Title: Compounds identified in feces of mice on a normal control diet by untargeted LC-MS/MS

Fecal pellets were collected at several time points from mice kept on a standard diet. They served as controls in a study that fed other mice iron-supplemented or iron-deficient diets for two months before returning them to normal feed. Compounds were named by matching fragmentation spectra to reference libraries, so the list covers only a small, library-matchable subset of fecal metabolites.

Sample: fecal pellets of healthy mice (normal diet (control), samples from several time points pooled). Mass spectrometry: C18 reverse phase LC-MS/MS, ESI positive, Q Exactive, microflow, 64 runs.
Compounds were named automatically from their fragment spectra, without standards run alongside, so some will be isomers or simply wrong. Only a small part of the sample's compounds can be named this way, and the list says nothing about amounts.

Name,Runs found in
12-Ketolithocholic acid,61/64
Trihydroxycholestanoic acid,30/64
Cholic acid,26/64
Lithocholic acid,24/64
Tyrosine,11/64
Citrulline,10/64
Lumichrome,10/64
Diferuloylputrescine,4/64

Bile acids lead the list. They include the primary bile acid cholic acid and the secondary bile acids lithocholic and 12-ketolithocholic acid, which gut bacteria form by dehydroxylating and oxidizing host bile acids. The plant compound diferuloylputrescine most likely comes from the chow rather than from mouse metabolism. The 64 replicates are repeated pellets from the few mice of a 15-mouse cohort, not 64 separate animals.